**Proximity partners of wild-type versus DNA-binding-mutant ZNF524 by BioID in human U2OS osteosarcoma cells**

ZNF524 is a zinc finger protein that binds telomeric TTAGGG repeats directly and helps keep the shelterin subunits TRF2 and RAP1 at telomeres. Here a biotin ligase (BirA*) was fused to either wild-type ZNF524 or a mutant with an inactivated second zinc finger (C144A) that cannot bind DNA. The fusion was induced with doxycycline in U2OS cells, which maintain their telomeres by the recombination-based ALT pathway. Biotin was then added, and biotinylated proteins were pulled down with streptavidin from nuclear extracts. Comparing the two baits picks out neighbours whose proximity depends on DNA binding.

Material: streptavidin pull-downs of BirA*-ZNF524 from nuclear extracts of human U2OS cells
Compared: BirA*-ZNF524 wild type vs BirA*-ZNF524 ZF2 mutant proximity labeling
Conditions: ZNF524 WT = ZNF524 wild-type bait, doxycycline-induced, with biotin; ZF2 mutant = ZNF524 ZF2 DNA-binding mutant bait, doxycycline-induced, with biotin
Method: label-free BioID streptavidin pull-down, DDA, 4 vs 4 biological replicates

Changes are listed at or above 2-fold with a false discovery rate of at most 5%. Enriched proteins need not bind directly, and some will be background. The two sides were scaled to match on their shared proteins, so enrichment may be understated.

Of 691 proteins tested, 12 were enriched.

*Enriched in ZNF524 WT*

| symbol | accession | fold change |
| --- | --- | --- |
| NR2C2 | P49116 | 37x |
| TERF1 | P54274 | 4.4x |
| ZNF524 | Q96C55 | 3.8x |
| SLX4 | Q8IY92 | 3.2x |
| MYH9 | P35579 | 2.8x |
| NFIC | P08651 | 2.1x |
| FSCN1 | Q16658 | 2.1x |
| CHD4 | Q14839 | 2.1x |
| ADNP | Q9H2P0 | 2x |

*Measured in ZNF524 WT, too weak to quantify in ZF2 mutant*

| gene | accession | replicates detected |
| --- | --- | --- |
| NR2C1 | P13056 | 4/4 |
| TERF2 | Q15554 | 4/4 |
| DPY30 | Q9C005 | 4/4 |

The proteins most enriched with the wild-type bait are telomere binders, including the orphan nuclear receptors NR2C2 and NR2C1, which are abundant at ALT telomeres, and the shelterin proteins TRF1 (TERF1) and TRF2 (TERF2). The TRF2-associated nuclease scaffold SLX4 and the ChAHP components CHD4 and ADNP also appear. The wild-type bait itself was recovered at higher levels than the mutant, so part of the enrichment may reflect greater bait recovery rather than proximity alone.